KRT18 – Keratin 18, Sus scrofa

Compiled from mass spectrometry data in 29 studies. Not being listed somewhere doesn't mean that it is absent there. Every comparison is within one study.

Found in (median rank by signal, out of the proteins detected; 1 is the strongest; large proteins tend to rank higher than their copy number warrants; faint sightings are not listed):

- stomach pylorus; no. 10 of 3000 (1 study)
- pancreatic ductal organoids; no. 23 of 8300 (1 study)
- cecum; no. 19 of 3500 (1 study)
- ileum; no. 22 of 3300 (1 study)
- IPEC-J2 cells; no. 21 of 2000 (1 study)
- stomach fundus; no. 25 of 2400 (1 study)
- IPEC-J2 cells (Sus scrofa with Salmonella enterica); no. 26 of 2100 (1 study)
- jejunum; no. 38 of 3500 (1 study)
- proximal colon; no. 46 of 3500 (1 study)
- liver; no. 48 of 3700 (2 studies, 46 to 50)
- duodenum; no. 47 of 3500 (1 study)
- endometrium; no. 63 of 5100 (1 study)
- distal colon; no. 54 of 3200 (1 study)
- pancreas; no. 100 of 6500 (2 studies, 40 to 160)
- anterior pituitary cells; no. 100 of 6400 (1 study)
- fermented sausage (Sus scrofa with Lactococcus lactis); no. 120 of 1900 (1 study)
- lung; no. 160 of 2800 (2 studies, 140 to 170)
- vocal fold; no. 120 of 1600 (1 study)
- breast; no. 180 of 2200 (1 study)
- pituitary gland; no. 340 of 6400 (1 study)
- lung; no. 290 of 4200 (2 studies, 200 to 380)
- lung lower lobe; no. 300 of 3200 (1 study)
- lung upper lobe; no. 360 of 2900 (1 study)
- ileal contents; no. 110 of 270 (1 study)
- kidney; no. 470 of 3300 (1 study)
- feces (microbial community with Sus scrofa domesticus); no. 110 of 160 (1 study)
- glomerulus; no. 740 of 1400 (1 study)
- airway leukocytes; no. 1600 of 2400 (1 study)
- longissimus dorsi muscle; no. 2800 of 5100 (1 study)

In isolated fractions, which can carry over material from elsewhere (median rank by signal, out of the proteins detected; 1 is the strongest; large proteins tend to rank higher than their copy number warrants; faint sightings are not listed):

- seminal plasma, extracellular vesicles; no. 200 of 1700 (2 studies, 56 to 340)
- liver, microsomes; no. 250 of 1600 (1 study)
- gastric parietal cells, tubulovesicles; no. 320 of 2400 (1 study)
- blood plasma, depleted of abundant proteins; no. 260 of 1100 (1 study)
- liver, microsomes; no. 430 of 1800 (1 study)
- kidney, cytosol; no. 410 of 1600 (1 study)
- gastric parietal cells, stimulation-associated vesicles; no. 690 of 2400 (1 study)

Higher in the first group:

- liver of 3-day-old wild-type piglets; born to hyperglycemic mothers vs born to normoglycemic mothers: 1.6-fold (n=9)

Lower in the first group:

- longissimus dorsi muscle of small-body Lijiang pigs; 6 months vs 0 months old, small-body Lijiang pigs: 3.3-fold (n=3)

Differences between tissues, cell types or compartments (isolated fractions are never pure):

- gastrointestinal mucus of adult pig; jejunum vs proximal colon: 1.6-fold lower (n=3)